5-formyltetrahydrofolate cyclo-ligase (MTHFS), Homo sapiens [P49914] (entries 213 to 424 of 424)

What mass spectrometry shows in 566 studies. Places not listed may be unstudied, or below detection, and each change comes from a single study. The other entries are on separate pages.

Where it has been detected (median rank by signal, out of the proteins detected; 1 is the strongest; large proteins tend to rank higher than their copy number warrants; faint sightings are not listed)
- SKOV3-IP1 cells  rank 3400 of 6300 (1 study)
- SNU-423 cells  rank 3600 of 6600 (1 study)
- luminal progenitor cells  rank 3300 of 5800 (1 study)
- SUM159PT cells  rank 3300 of 5500 (3 studies, 2600 to 3500)
- HK-2 cells (Homo sapiens with Severe acute respiratory syndrome coronavirus 2)  rank 2900 of 4300 (1 study)
- HFFF-TERT fibroblasts  rank 3600 of 6900 (2 studies, 3300 to 4000)
- NT2-D1 cells  rank 3100 of 4800 (1 study)
- K562 cells  rank 3700 of 6900 (14 studies, middle half 3100 to 4300)
- bone marrow mesenchymal stem cells  rank 3700 of 7100 (1 study)
- pericytes (Homo sapiens with Severe acute respiratory syndrome coronavirus 2)  rank 3600 of 6500 (1 study)
- A375 cells  rank 3500 of 6200 (7 studies, 3100 to 4700)
- jejunal mucosa  rank 3600 of 6400 (1 study)
- CD8+ CAR-T cells  rank 3600 of 6400 (1 study)
- U937 cells  rank 3300 of 5400 (4 studies, 2600 to 4300)
- Caco-2 cells (Homo sapiens with Severe acute respiratory syndrome coronavirus 2)  rank 3200 of 5200 (3 studies, 2600 to 3700)
- KMS-34 cells  rank 3100 of 4700 (1 study)
- iPSC-derived cardiomyocyte differentiation culture  rank 3000 of 4400 (1 study)
- SK-MEL-2 cells  rank 3600 of 6600 (1 study)
- stem cell-derived cerebral organoids  rank 3400 of 5600 (1 study)
- melanoma  rank 3900 of 7300 (3 studies, 2700 to 3900)
- HEK293 Flp-In cells  rank 4200 of 8400 (1 study)
- pericytes (Homo sapiens with Human immunodeficiency virus 1 with Severe acute respiratory syndrome coronavirus 2)  rank 3700 of 6500 (1 study)
- LPS141 cells  rank 3700 of 6600 (1 study)
- metastatic pancreatic ductal adenocarcinoma tumor  rank 3800 of 7000 (1 study)
- KG-1 cells  rank 3600 of 6000 (1 study)
- glioma stem cells  rank 4200 of 8500 (2 studies, 3800 to 4600)
- stem cell-derived islets  rank 3200 of 4700 (1 study)
- RPE1 cells  rank 3100 of 4600 (3 studies, 1400 to 3500)
- HPNE cells  rank 3300 of 4900 (1 study)
- MEG-01 cells  rank 4000 of 7400 (1 study)
- 22Rv1 cells  rank 3800 of 6600 (2 studies)
- GP2d cells  rank 3700 of 6200 (1 study)
- MCF10A cells  rank 4000 of 7400 (3 studies, 2800 to 4100)
- CD4+ T cells  rank 4100 of 7700 (2 studies, 3000 to 5200)
- pancreatic cancer cells  rank 3900 of 7000 (2 studies, 3300 to 4600)
- SET-2 cells  rank 3600 of 5900 (1 study)
- iPSC-derived cardiac cells  rank 3900 of 6800 (1 study)
- colon organoids  rank 3900 of 6800 (1 study)
- AML cells  rank 3800 of 6300 (2 studies, 3700 to 3800)
- T cells  rank 3500 of 5400 (1 study)
- HFFF-TERT fibroblasts (Homo sapiens with human cytomegalovirus)  rank 4100 of 7300 (1 study)
- endothelial colony forming cells  rank 4400 of 8300 (1 study)
- mesangial cells  rank 4000 of 6800 (1 study)
- ERα-CALUX cells  rank 3300 of 4700 (1 study)
- CD34+ hematopoietic stem/progenitor cells  rank 4000 of 7000 (1 study)
- intestinal organoid monolayers (Homo sapiens with microbial community)  rank 3800 of 6300 (1 study)
- induced pluripotent stem cells  rank 4300 of 7800 (9 studies, middle half 3600 to 4400)
- DU145 cells  rank 3800 of 6200 (2 studies, 3700 to 3900)
- OV81.2 cells  rank 4100 of 7200 (1 study)
- HUVEC-CS cells  rank 3700 of 5900 (1 study)
- exocrine pancreas parenchyma  rank 3700 of 5900 (1 study)
- PNT1A cells  rank 3500 of 5300 (1 study)
- NCI-H1975 cells  rank 4300 of 7900 (1 study)
- cholangiocytes  rank 4200 of 7500 (1 study)
- HFFF2 cells (Homo sapiens with Human betaherpesvirus 5)  rank 4100 of 6800 (1 study)
- KG-1a cells  rank 3800 of 6000 (1 study)
- left atrium  rank 3600 of 5300 (1 study)
- cardiac organoids  rank 4000 of 6600 (1 study)
- K029A cells  rank 4100 of 6600 (1 study)
- lentoid bodies  rank 4700 of 8700 (1 study)
- SKM-1 cells  rank 3900 of 6000 (1 study)
- GAMG cells  rank 4200 of 7000 (2 studies)
- AC16 cells  rank 4000 of 6500 (2 studies, 3800 to 4300)
- osteoblasts  rank 4200 of 7100 (1 study)
- SD-1 cells  rank 3800 of 5700 (1 study)
- RS4;11 cells  rank 3800 of 5800 (1 study)
- Merkel cell carcinoma xenograft tumor (Homo sapiens with Mus musculus)  rank 5200 of 11000 (1 study)
- BT-549 cells  rank 3900 of 5900 (2 studies, 3000 to 4800)
- skin  rank 3700 of 5400 (1 study)
- ovarian clear cell carcinoma cells  rank 4000 of 6100 (1 study)
- Ishikawa cells  rank 4200 of 6800 (1 study)
- QBI-293 cells  rank 4300 of 7000 (1 study)
- OECM-1 cells  rank 4200 of 6700 (1 study)
- GSC456 glioblastoma stem cells  rank 4300 of 7000 (1 study)
- lung  rank 4200 of 6700 (2 studies, 2900 to 5600)
- PC-3 cells  rank 4500 of 7600 (3 studies, 4500 to 4700)
- foreskin fibroblasts  rank 4900 of 9000 (1 study)
- peripheral blood leukemia cells  rank 3900 of 5800 (1 study)
- SK-N-BE(2) cells  rank 4500 of 7600 (1 study)
- patient-derived tumoroids  rank 4200 of 6600 (1 study)
- retinal pigment epithelium  rank 4400 of 7100 (1 study)
- Ewing sarcoma cells  rank 4500 of 7300 (1 study)
- THP-1 cells  rank 4200 of 6400 (3 studies, 970 to 4200)
- vertebra  rank 4000 of 5700 (1 study)
- placenta barrier model  rank 4400 of 7000 (1 study)
- NALM-6 cells  rank 4700 of 8100 (1 study)
- iPSC-derived midbrain progenitor cells  rank 4300 of 6700 (1 study)
- HFFF-TERT fibroblasts (Homo sapiens with Human betaherpesvirus 5)  rank 4700 of 7800 (1 study)
- SU.86.86 cells  rank 4700 of 7900 (1 study)
- pericytes  rank 4300 of 6500 (1 study)
- iPSC-derived dopaminergic neurons  rank 5000 of 8800 (1 study)
- urothelial cells  rank 4600 of 7500 (1 study)
- articular chondrocytes  rank 4600 of 7200 (1 study)
- kidney tubular epithelial cells  rank 5200 of 9200 (1 study)
- SW1463 cells  rank 5000 of 8600 (1 study)
- aortic endothelial cells  rank 4300 of 6100 (2 studies, 2600 to 6000)
- U1 cells (Homo sapiens with Human immunodeficiency virus 1)  rank 4400 of 6400 (1 study)
- OVCAR-8 cells  rank 4400 of 6600 (1 study)
- HUVEC  rank 4900 of 7900 (2 studies, 4100 to 5600)
- colorectal tumor  rank 5500 of 10000 (1 study)
- urothelial cells (Homo sapiens with BK polyomavirus)  rank 4800 of 7500 (1 study)
- cultured breast cell line  rank 4600 of 6900 (1 study)
- trophectoderm-like cells  rank 5200 of 8600 (1 study)
- TT cells  rank 5000 of 8100 (1 study)
- U-87 MG cells  rank 5000 of 7900 (2 studies, 4100 to 5900)
- breast  rank 4600 of 6600 (2 studies, 4100 to 5000)
- DAOY cells  rank 4700 of 7000 (1 study)
- Huh7 cells (Homo sapiens with MERS coronavirus)  rank 4700 of 6900 (1 study)
- LM2 cells  rank 4900 of 7100 (1 study)
- MFM223 and MDA-MB-231 cells  rank 4800 of 6900 (1 study)
- embryoid bodies  rank 4900 of 7200 (1 study)
- valve interstitial cells  rank 5100 of 7600 (1 study)
- OV231 cells  rank 5000 of 7200 (1 study)
- KYSE-270 cells  rank 5300 of 8300 (1 study)
- MIA PaCa-2 cells  rank 5200 of 7800 (2 studies, 4700 to 5800)
- HMy2.C1R cells  rank 5300 of 7700 (1 study)
- NCI-H929 cells  rank 5600 of 8500 (1 study)
- 1321N1 cells  rank 6400 of 11000 (1 study)
- brain endothelial cells  rank 5700 of 8500 (1 study)
- blood outgrowth endothelial cells  rank 5700 of 8300 (1 study)
- OPM-2 cells  rank 5600 of 8100 (1 study)
- MDA-MB-231 cells  rank 6100 of 9300 (5 studies, 2100 to 6600)
- JJN-3 cells  rank 5800 of 8400 (1 study)
- cultured cancer cells  rank 5800 of 8300 (1 study)
- liver endothelial cells  rank 5900 of 8400 (1 study)
- MAST109 cells  rank 6000 of 8700 (1 study)

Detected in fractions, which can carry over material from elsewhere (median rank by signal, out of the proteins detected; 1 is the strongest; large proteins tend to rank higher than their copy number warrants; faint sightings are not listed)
- HEK293 cells, nucleoplasm  rank 460 of 4000 (1 study)
- liver, low-speed pellet  rank 960 of 3600 (1 study)
- HEK293F cells, cytoplasm  rank 1400 of 5700 (1 study)

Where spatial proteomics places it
- mitochondrion (UniProt gives cytoplasm)  HEK293 cells, SGBS adipocytes, A549 cells
- cytosol, including cytoskeleton  HCC827 cells

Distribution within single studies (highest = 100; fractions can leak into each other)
- MCF7 cells 100, BT-20 cells 75, T47D cells 75, HCC1143 cells 74, down to SUM149PT cells 33
- HCC1937 cells 100, SUM185PE cells 70, MDA-MB-468 cells 62, HCC1599 cells 55, down to MDA-MB-231 cells 41
- hepatocytes 100, Kupffer cells 5
- embryonic stem cells 100, embryoid bodies 79, foreskin fibroblasts 45
- SK-MEL-1 cells 100, SK-MEL-3 cells 98, G-361 cells 59, SH-4 cells 50, down to RPMI-7951 cells 36
- COG-LL-394h cells 100, MHH-CALL-2 cells 80, TALL-104 cells 74, NALM-16 cells 72, down to MN-60 cells 21
- Hep3B cells 100, PLC/PRF/5 cells 72, HuH-1 cells 69, HepG2 cells 61, down to SNU-387 cells 24
- MCF7 cells 100, SK-MEL-2 cells 82, NCI-H2030 cells 78, LPS141 cells 55, down to NCI-H1975 cells 31
- PANC-1 cells 100, Panc 10.05 cells 74, SW1990 cells 71, AsPC-1 cells 62, down to MIA PaCa-2 cells 16
- Hep3B cells 100, PLC/PRF/5 cells 72, HuH-1 cells 70, HepG2 cells 61, down to SNU-387 cells 24
- fractions of neural stem cells: cytosol 100, whole 88, nucleus 29

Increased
- rosiglitazone vs solvent control — adipocytes differentiated in culture from stromal vascular fraction cells of human subcutaneous adipose tissue — 2.2x (n=7)
- ATPAF1, ATPAF2 and FMC1 triple knockout vs wild type — mitoplasts from human HEK293 cells — 1.7x (n=2)
- narciclasine (24 h) vs DMSO — human HMC3 microglial cells — 1.7x (n=3)
- LYN knockout vs wild type — secreted proteins in serum-free conditioned medium of human HS-5 bone marrow stromal cells — quantified only in LYN KO (n=3)
- iPSC 201B7 vs parental dermal fibroblasts — human induced pluripotent stem cells 201B7 vs human dermal fibroblasts HDF1388 in culture — 1.7x (n=3)
- day 13 of differentiation vs day 0 iPSCs — human Ff-I01 iPSCs differentiated into hepatocyte-like cells in 2D culture — 1.7x (n=3)
- day 17 of differentiation vs day 0 iPSCs — human Ff-I01 iPSCs differentiated into hepatocyte-like cells in 2D culture — 5x (n=2)
- day 21 of differentiation vs day 0 iPSCs — human Ff-I01 iPSCs differentiated into hepatocyte-like cells in 2D culture — 5.8x (n=3)
- chronic BRAF-inhibitor resistant vs parental, both DMSO-treated — human K029A melanoma cells — 1.3x (n=3)
- hepatocellular carcinoma vs intrahepatic cholangiocarcinoma on normal liver — fresh-frozen tumour tissue from patients with liver or bile duct cancers — 7.3x (n=6)
- LNCaP prostate cancer cells vs benign RWPE-1 cells, both in MEM — human LNCaP prostate cancer cells vs human RWPE-1 benign prostate epithelial cells — 2.5x (n=3)
- long-term estrogen-deprived (LTED) vs parental, both serum-starved and unstimulated — human MCF7 breast cancer cells — 1.8x (n=3)
- CAF-induced MDSC vs immature dendritic cells — monocyte-derived myeloid cells from healthy human blood donors — 2.4x (n=3)
- ONECUT2 induction with doxycycline vs uninduced — human NCI-H510 small cell lung cancer cells with doxycycline-inducible ONECUT2 — 2x (n=4)
- 5 uM brequinar (7 days) vs DMSO — human PaTu-8902 pancreatic cancer cells — 1.6x (n=3)
- differentiated vs undifferentiated, wild type — human SH-SY5Y neuroblastoma cells — 2.1x (n=3)
- PMA-differentiated M0 macrophages vs undifferentiated THP-1 monocytes — PMA-differentiated human THP-1 macrophages vs human THP-1 cells — 2.1x (n=3)
- prostratin vs untreated — human U1 promonocytic cells latently infected with HIV-1 — 1.3x (n=3)
- DON vs untreated — human U937 promonocytic cells — 1.7x (n=3)
- DON plus prostratin vs untreated — human U937 promonocytic cells — 1.4x (n=3)
- etoposide-resistant WERI-ETOR vs parental WERI-RB1 — human WERI-RB1 retinoblastoma cells — 1.9x (n=5)

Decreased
- 22Rv1 prostate cancer cells vs benign RWPE-1 cells, both in MEM — human 22Rv1 prostate cancer cells vs human RWPE-1 benign prostate epithelial cells — 1.6x (n=3)
- BRAF-inhibitor-resistant A375R vs parental A375, both DMSO-treated — BRAF-inhibitor-resistant human A375R melanoma cells selected with PLX4032 vs human A375 melanoma cells — 1.7x (n=4)
- osteogenic induction for 14 days vs growth medium (day 0), mock control cells — human ASC/TERT1 adipose-derived mesenchymal stem cells carrying an empty vector — 2x (n=3)
- osteogenic induction for 14 days vs growth medium (day 0), control shRNA cells — human ASC/TERT1 adipose-derived mesenchymal stem cells carrying a control shRNA vector — 1.9x (n=3)
- EBV infection (4 days) vs uninfected — primary B cells isolated from human peripheral blood and cultured — 1.3x (n=3)
- EBV infection (7 days) vs uninfected — primary B cells isolated from human peripheral blood and cultured — 1.4x (n=3)
- EBV infection (14 days) vs uninfected — primary B cells isolated from human peripheral blood and cultured — 1.7x (n=3)
- EBV infection (28 days) vs uninfected — primary B cells isolated from human peripheral blood and cultured — 1.7x (n=3)
- embryoid bodies vs iPSCs — embryoid bodies differentiated from human hi12 iPSCs vs human hi12 induced pluripotent stem cells — 1.3x (n=3)
- NUP58 hypomorphic mutant clones vs empty vector control, both early passage — human HAP1 cells — 1.3x (n=3)
- TGFB1 (10 ng/mL, 48 h) vs untreated — human HCCLM3 hepatocellular carcinoma cells — 1.6x (n=3)
- GTPBP8 knockout vs wild type — mitochondria isolated from human HEK293 cells — 3.8x (n=3)
- TIMMDC1 knockout vs wild type — human HEK293T cells — 1.5x (n=3)
- HNF4A DNA-binding domain deletion vs wild type, at day 9 — hepatic progenitor cells (day 9 of differentiation) derived from human embryonic stem cells — 2x (n=4)
- replicative senescent vs proliferative — NP-40-insoluble fraction of human IMR90 lung fibroblasts — 1.6x (n=4)
- Ngn2-induced neurons (18 days) vs hiPSCs — human hiPSC-derived Ngn2-induced neurons vs human hiPSCs — 4.1x (n=2)
- day 8 vs day 0 of neuronal differentiation — H9 human embryonic stem cells differentiating into induced neurons by NGN2 induction — 1.4x (n=2)
- day 10 vs day 0 of neuronal differentiation — H9 human embryonic stem cells differentiating into induced neurons by NGN2 induction — 1.8x (n=2)
- day 12 vs day 0 of neuronal differentiation — H9 human embryonic stem cells differentiating into induced neurons by NGN2 induction — 1.4x (n=2)
- iPSC-derived endothelial cells (day 21) vs undifferentiated iPSCs — human iPSC-derived endothelial cells vs human induced pluripotent stem cells — 2.3x (n=3)
- day 7 of neuronal differentiation vs undifferentiated iPSCs — human KOLF2.1J iPSCs differentiated into neurons in culture — 2.2x (n=5)
- day 10 of neuronal differentiation vs undifferentiated iPSCs — human KOLF2.1J iPSCs differentiated into neurons in culture — 2.5x (n=5)
- day 14 of neuronal differentiation vs undifferentiated iPSCs — human KOLF2.1J iPSCs differentiated into neurons in culture — 2.9x (n=5)
- day 21 of neuronal differentiation vs undifferentiated iPSCs — human KOLF2.1J iPSCs differentiated into neurons in culture — 3.1x (n=5)
- day 28 of neuronal differentiation vs undifferentiated iPSCs — human KOLF2.1J iPSCs differentiated into neurons in culture — 2.9x (n=5)
- T-cell-mediated rejection vs stable graft function control — formalin-fixed paraffin-embedded kidney transplant biopsies from patients — quantified only in stable control (n=5, technical repeats)
- hepatocellular carcinoma tumor vs adjacent non-tumor tissue — liver tissue from patients with hepatocellular carcinoma — 2.2x (n=124)
- lymphocyte-rich hepatocellular carcinoma vs adjacent normal tissue — formalin-fixed paraffin-embedded liver tissue from patients with hepatocellular carcinoma — 2.5x (n=13)
- hepatocellular carcinoma tumor vs adjacent non-tumorous liver — immune cell-depleted cell pellets (tumor, hepatocyte and stromal cells) from liver tissue of patients with hepatocellular carcinoma — 1.8x (n=29)
- severe alcohol-related hepatitis vs healthy liver — RIPA-soluble protein fraction of human liver tissue — 2.3x (n=11)
- recurrence vs non-recurrence of hepatocellular carcinoma — distant normal liver tissue (>5 cm from tumour edge) of hepatocellular carcinoma patients — 1.9x (n=3)
- pancreatic ductal adenocarcinoma vs normal — formalin-fixed paraffin-embedded pancreas tissue from people — 2.2x (n=9)
- PC3 prostate cancer cells vs benign RWPE-1 cells, both in MEM — human PC3 prostate cancer cells vs human RWPE-1 benign prostate epithelial cells — 2x (n=3)
- STAU1 knockdown vs control — human RD embryonal rhabdomyosarcoma cells — 1.5x (n=3)
- day 8 vs day 0 of neuronal induction, 2D culture — human ReNcell neural stem cells differentiated into neurons — 1.4x (n=2)
- day 8 vs day 0 of neuronal induction, 3D culture — human ReNcell neural stem cells differentiated into neurons — 1.5x (n=2)

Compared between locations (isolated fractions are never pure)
- membrane/organelle fraction vs cytosol, resting cells — Homo sapiens CD4+ T cells — 2.3x higher (n=3)
- foreskin fibroblasts vs H9 embryonic stem cells — Homo sapiens — 2.2x lower (n=3)
- foreskin fibroblasts vs HS980 embryonic stem cells — Homo sapiens — 1.6x lower (n=3)
- HCT116 vs HCT15 cells, both with BSA vehicle — Homo sapiens — 1.7x higher (n=6)
- nuclear fraction vs cytoplasmic fraction — Homo sapiens HEK293F cells — quantified only in cytoplasm input (n=4)
- HepG2 cells vs PH5CH hepatocytes — Homo sapiens — 1.6x higher (n=3)
- HT-29 cells vs iPSCs — Homo sapiens — 1.6x higher (n=3)
- liver sinusoidal endothelial cells vs hepatocytes — Homo sapiens — quantified only in Hepatocytes (n=3)
- MoVes vs small EVs — extracellular vesicles from human MDA-MB-231 breast cancer cells — 2x higher (n=3)
- nucleus vs whole cell input — human neural stem cells — 2.6x lower (n=4)
- nucleus vs cytosol — human neural stem cells — 3.3x lower (n=4)

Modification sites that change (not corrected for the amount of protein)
- K39 acetylation (P49914): MS-275 (3 µM, 24 h) vs untreated — human HAP1 cells — 1.3x lower (n=3)
- Y83 phosphorylation (P49914): regorafenib, selumetinib, vemurafenib and GDC-0994 combination vs vehicle — human SW620 colorectal carcinoma cells — 2.3x higher (n=2)